PTPRZ1 (protein-tyrosine-phosphatase), Sus scrofa

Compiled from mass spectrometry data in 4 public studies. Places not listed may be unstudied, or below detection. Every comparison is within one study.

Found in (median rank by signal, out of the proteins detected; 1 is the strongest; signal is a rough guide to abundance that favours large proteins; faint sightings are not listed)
- caudate nucleus [no. 240 of 5100 (1 study)]
- cerebral cortex [no. 27 of 44 (1 study)]
- cerebral cortex [no. 300 of 4600 (1 study)]
- cerebrospinal fluid [no. 140 of 740 (1 study)]
- pituitary gland [no. 1800 of 6400 (1 study)]

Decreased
- abdominal sepsis with early APRV vs sham laparotomy — blood plasma of female Yorkshire pigs depleted of abundant proteins, 36 h into the experiment — 1.8-fold (n=4)